# calpastatin isoform X25 (XP_020936664.1), Sus scrofa

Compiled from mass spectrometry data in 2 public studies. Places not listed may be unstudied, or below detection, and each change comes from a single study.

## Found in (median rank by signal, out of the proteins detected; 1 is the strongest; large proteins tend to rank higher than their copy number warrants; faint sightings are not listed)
- skeletal muscle (thigh) — rank 900 of 1700 (1 study)
- skeletal muscle (upper arm) — rank 950 of 1600 (1 study)
- skeletal muscle — rank 920 of 1400 (1 study)